Plexus, isoform A (px) in Drosophila melanogaster

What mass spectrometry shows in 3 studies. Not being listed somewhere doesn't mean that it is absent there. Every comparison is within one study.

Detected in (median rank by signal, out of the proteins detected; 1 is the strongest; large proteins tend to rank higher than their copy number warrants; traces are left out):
  prepupa: no. 4400 of 6900 (1 study)

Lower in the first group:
  P. entomophila infection (6 h) vs uninfected [dissected guts of adult male Drosophila melanogaster]: 1.9x (n=5)
  P. entomophila infection (16 h) vs uninfected [dissected guts of adult male Drosophila melanogaster]: 2x (n=5)

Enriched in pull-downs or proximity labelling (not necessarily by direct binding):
  anti-dCoREST pull-down vs IgG control [anti-dCoREST pull-downs from nuclear extracts of Drosophila melanogaster S2 cells]: quantified only in anti-dCoREST (n=4)